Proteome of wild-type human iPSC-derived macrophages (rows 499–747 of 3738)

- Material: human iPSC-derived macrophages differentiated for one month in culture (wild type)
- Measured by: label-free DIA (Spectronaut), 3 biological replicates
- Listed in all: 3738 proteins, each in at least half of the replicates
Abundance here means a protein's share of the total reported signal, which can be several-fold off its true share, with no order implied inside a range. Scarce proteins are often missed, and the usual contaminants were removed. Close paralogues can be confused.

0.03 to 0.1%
- ABCD1
- ACLY
- AHNAK
- AK2
- APOL2
- APRT
- ARCN1
- ARPC5L
- ATOX1
- ATP5IF1
- ATP6V1D
- BAX
- CAPNS1
- CAPZA2
- CBR3
- CCT4
- CCT6A
- CD44
- CDIPT
- CHCHD3
- CMPK1
- COMT
- COPA
- CORO7
- CREG1
- DCTN2
- DDX39A
- DDX3X
- DHRS7
- DLAT
- DNM2
- DPP7
- ECH1
- EIF2S1
- EIF4G1
- EPB41
- ERAP1
- FH
- FLNC
- GBE1
- GLA
- GLB1
- GLIPR2
- GNPDA1
- HADH
- HAGH
- HINT1
- HMGCL
- HNRNPA1
- HNRNPM
- HSPA4
- IARS2
- IGF2R
- ITGB1
- LAMTOR1
- LAMTOR2
- LYPLA1
- MAPK1
- MICAL1
- MPC2
- MT-ATP8
- MVP
- MYO1F
- NARS1
- NEDD8
- NIPSNAP2
- NNT
- OCIAD1
- OSTF1
- PAFAH1B1
- PBDC1
- PDCD6IP
- PDXK
- PGLS
- PLIN2
- PLIN3
- POR
- POTEJ
- PPP1CA
- PPT1
- PRKCD
- PRXL2A
- PSMA4
- PSMA7
- PSMB1
- PSMC4
- PSME3
- PTBP1
- PTGES3
- PYGM
- RALB
- RDH11
- RHOG
- RPL13A
- RPL18A
- RPL19
- RPL29
- RPL38
- RPS27L
- RPS5
- RPS6
- RSU1
- S100B
- SAMM50
- SAR1B
- SEC61B
- SEPTIN2
- SEPTIN7
- SNRPE
- SNX2
- SPN
- SRSF1
- STAT1
- STX12
- SUCLA2
- SYNCRIP
- SYNGR2
- TBXAS1
- TCP1
- TMED10
- TPD52L2
- TPM1
- TWF2
- TYMP
- TYROBP
- UBE2V1
- UGP2
- UPP1
- UQCRC2
- VWA5A

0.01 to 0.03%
- ACAT2
- ACO1
- ACOT9
- AFG3L2
- ALDOC
- AP2S1
- AP3B1
- APEH
- ARF6
- ARHGDIA
- ATP5MK
- CAB39
- CCT2
- CCT5
- CCT7
- CDV3
- CNPY2
- COPB2
- COPG1
- CPOX
- CRABP2
- CTSC
- DCXR
- DNAJB11
- DYNC1H1
- EIF4E
- ELOC
- EPHX1
- ESYT1
- FCER1G
- FIS1
- GALK1
- GARS1
- GATD3
- GBA1
- GGT1
- GHITM
- GLOD4
- GLS
- GMFG
- GOT1
- GOT2
- GPX4
- GSS
- H1-5
- HVCN1
- ITGAM
- KHSRP
- LIMS1
- LMAN1
- LMNB1
- LPCAT2
- LPXN
- LRPAP1
- LRPPRC
- MAPK9
- MIF4GD
- MMP9
- MOGS
- MT2A/MT1G/MT1X
- NACA
- NCSTN
- NDUFS3
- NECAP2
- NIBAN2
- NME1
- NONO
- PPA1
- PPP1R7
- PSMC2
- PSMC5
- PSME2
- PTPN1
- PYCARD
- RAB13
- RAB18
- RAB2A
- RAB32
- RAD23B
- RAP1B
- RARS1
- RBM3
- RHOC
- RNH1
- RPL24
- RPL26
- RPL28
- RPL32
- RPL35
- RPL35A
- RPL36A
- RPL9
- SCCPDH
- SEC31A
- SEC61A1
- SERPINB8
- SKAP2
- SLC25A13
- SLC25A6
- SNRPD2
- SPR
- SRSF2
- SRSF3
- SRSF6
- SSR1
- SSR4
- STOM
- STT3A
- STXBP2
- SUCLG2
- SYPL1
- TBL2
- TPT1
- TUBB2A
- TXNDC12
- UBE2M
- UQCR10
- WASF2
- XRCC6